Adck5 – Uncharacterized aarF domain-containing protein kinase 5 in Mus musculus

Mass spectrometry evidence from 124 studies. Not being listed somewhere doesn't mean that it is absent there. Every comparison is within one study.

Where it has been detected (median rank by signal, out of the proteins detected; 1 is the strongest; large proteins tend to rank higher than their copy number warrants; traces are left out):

- fetal liver HSPCs | #1400 of 3800 (1 study)
- proximal colon | #2400 of 5900 (1 study)
- colon epithelial cells | #2400 of 5800 (4 studies, 2000 to 3100)
- hepatocytes | #2700 of 7100 (2 studies, 2600 to 2900)
- MH22a cells | #2800 of 6300 (1 study)
- ovary | #3000 of 6900 (2 studies, 1600 to 4500)
- colon epithelium (Mus musculus with Citrobacter rodentium) | #2900 of 6300 (1 study)
- sperm | #2500 of 4600 (2 studies, 2000 to 3000)
- kidney tubules | #3000 of 6100 (2 studies, 1800 to 4200)
- quadriceps muscle | #2600 of 4700 (2 studies, 2500 to 2800)
- colon (Mus musculus with Citrobacter rodentium) | #2700 of 4700 (1 study)
- kidney | #3000 of 5800 (13 studies, middle half 2200 to 3300)
- heart | #3000 of 5900 (3 studies, 3000 to 3700)
- ileum | #3100 of 6100 (1 study)
- small intestine epithelium | #2800 of 4900 (1 study)
- distal colon | #3200 of 6000 (1 study)
- liver | #3100 of 5500 (44 studies, middle half 2300 to 3400)
- intestinal epithelial cells | #3500 of 7300 (1 study)
- spinal cord macrophages | #3800 of 8400 (1 study)
- N9 microglia | #3500 of 6300 (1 study)
- cardiomyocytes | #3400 of 5800 (2 studies, 3300 to 3400)
- MIN6 cells | #4100 of 8300 (1 study)
- soleus muscle | #3300 of 5100 (2 studies, 3200 to 3500)
- peritoneal mast cells | #3200 of 4700 (1 study)
- immortalized bone marrow-derived macrophages | #3300 of 4900 (1 study)
- brain | #4400 of 8000 (6 studies, 3000 to 6000)
- pancreatic islets | #4500 of 8500 (2 studies, 4200 to 4900)
- jejunum | #4400 of 7600 (2 studies, 3300 to 5500)
- striatum | #4700 of 8300 (2 studies, 4200 to 5300)
- microglia | #4900 of 8500 (2 studies, 3600 to 6200)
- NSC-34 cells | #4300 of 6300 (1 study)
- hippocampus | #4600 of 7100 (4 studies, 3700 to 4700)
- fibroblasts | #5000 of 7900 (1 study)
- cortex | #4600 of 6700 (1 study)
- spermatocytes | #4700 of 7000 (1 study)
- retina | #4800 of 7300 (1 study)
- cortical astrocytes | #4600 of 6500 (1 study)
- embryonic stem cells | #4900 of 7200 (1 study)
- cultured microglia | #4800 of 7000 (1 study)
- thalamus | #5400 of 8800 (1 study)
- intestine | #5200 of 8000 (1 study)
- round spermatids | #4900 of 7000 (1 study)
- embryonic fibroblasts | #5500 of 8800 (3 studies, 920 to 6200)
- testis | #5700 of 8500 (2 studies, 5600 to 5700)
- Hepa 1-6 cells | #5400 of 7800 (1 study)
- colon | #5900 of 8800 (1 study)
- glomeruli | #6200 of 9700 (1 study)
- primary neurons | #6300 of 9200 (1 study)

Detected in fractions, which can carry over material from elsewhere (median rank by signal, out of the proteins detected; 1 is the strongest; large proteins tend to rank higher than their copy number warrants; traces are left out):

- heart, mitochondria | #760 of 3000 (1 study)

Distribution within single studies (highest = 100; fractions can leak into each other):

- liver 100, kidney 85, brain 48
- liver 100, kidney 100, brain 51
- fractions of 4T1 cells: blebbisomes 100, 2800 g pellet 97, motile vesicles 52, small extracellular vesicles 33, down to large extracellular vesicles 19

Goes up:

- B cells purified from lymph nodes of adult C57BL/6 mice | anti-IgM + IL-4 (40 h) vs naive | 2.9× (n=3)
- primary CD4+ T cells from mice transduced with an empty vector | CD3/CD28 activation for 48 h vs non-stimulated, empty vector | 1.5× (n=4)
- CD8+ T cells from wild-type mice | CD3/CD28 stimulation for 48 h vs not stimulated, Foxk1 knockout | 1.6× (n=4)
- mouse embryonic fibroblasts and early iPSC colonies during reprogramming with Yamanaka factors | CYLD-deficient vs wild-type, day 3 of reprogramming | 1.9× (n=3)
- mouse embryonic fibroblasts and early iPSC colonies during reprogramming with Yamanaka factors | CYLD-deficient vs wild-type, day 4 of reprogramming | 2.2× (n=3)
- kidney of C57BL/6J mice | 4 weeks vs 1 week of age | 3.7× (n=10)
- liver of male C57BL/6 mice | NPLC0393 vs no NPLC0393, both with CCl4 | 1.6× (n=3)
- liver tissue of adult male C57BL/6N mice on a chow diet | IMT vs vehicle, both on a chow diet | 1.5× (n=3)
- liver tissue of adult male C57BL/6N mice on a high-fat diet | IMT vs vehicle, both on a high-fat diet | 1.7× (n=3)
- ultrapure mitochondria isolated from liver of adult male C57BL/6N mice on a high-fat diet | IMT vs vehicle, both on a high-fat diet | 1.8× (n=3)
- liver of mice | liver-specific Lonp1 knockout vs wild type | 1.6× (n=3)
- quiescent primary lung fibroblasts from mice, grown to confluence in culture | 32 °C vs 37 °C, both in 350 mOsm/l medium | 1.4× (n=2)
- oocyte-like cells (mini-oocytes) induced in culture from mouse embryonic stem cells vs fully grown oocytes collected from ovaries of mice | 4F mini-oocytes (day 21) vs in vivo fully grown oocytes | 1.7× (n=3)
- sorted male germ cells from mouse testis | zygotene vs leptotene spermatocytes | 1.6× (n=3)

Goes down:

- B cells purified from lymph nodes of adult C57BL/6 mice | anti-CD40 (40 h) vs naive | quantified only in naive (n=3)
- decellularized extracellular matrix of colon from mice | DSS colitis day 80 vs healthy | 7.8× (n=5)
- isolated colonic epithelial cells of mice | Citrobacter rodentium infection (14 days) vs uninfected, in epithelial Dhps-deleted mice | 7.5× (n=3)
- isolated colonic epithelial cells of mice | epithelial Dhps deletion vs floxed control, both infected with Citrobacter rodentium | 5.6× (n=3)
- EpCAM+ colonic epithelial cells sorted from distal colon of C57BL/6 mice | wild-type C. rodentium-attached cells (6 dpi) vs uninfected | 2.4× (n=3)
- EpCAM+ colonic epithelial cells sorted from distal colon of C57BL/6 mice | CRM12 C. rodentium-attached cells (6 dpi) vs uninfected | 2.2× (n=3)
- intestinal epithelial cells isolated from the colon of mice | wild-type Citrobacter rodentium infection vs uninfected | 1.6× (n=2)
- liver of male C57BL/6 mice | CCl4 vs olive oil control | 1.6× (n=3)
- liver of mice | advanced NASH (fibrotic) vs normal | 2.4× (n=8)
- cytoplasmic fraction of livers from 3-month-old C57BL/6 mice | hepatocyte-specific Atg7 knockout vs control | 3.3×
- liver of mice | high-fat diet vs normal chow diet | 1.9× (n=8)

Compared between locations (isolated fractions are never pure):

- extracellular vesicles from mouse 4T1 breast cancer cells | MoVes vs small EVs | 1.8× higher (n=3)
- extracellular vesicles from mouse 4T1 breast cancer cells | MoVes vs large EVs | 2.2× higher (n=3)
- Mus musculus | villi vs crypts, both pair-fed | 1.8× higher (n=7)
- Mus musculus | kidney vs brain | 1.7× higher (n=2)
- Mus musculus | kidney vs brain | 1.9× higher (n=2)
- Mus musculus nuclear extract | kidney vs liver, ZT4 | quantified only in Liver ZT4 (n=3)
- Mus musculus | liver vs brain | 2.1× higher (n=2)
- Mus musculus | liver vs brain | 1.9× higher (n=2)
- Mus musculus | lung vs kidney | quantified only in kidney (n=3)
- Mus musculus | sorted mast cells vs total peritoneal exudate cells | 15× higher (n=6)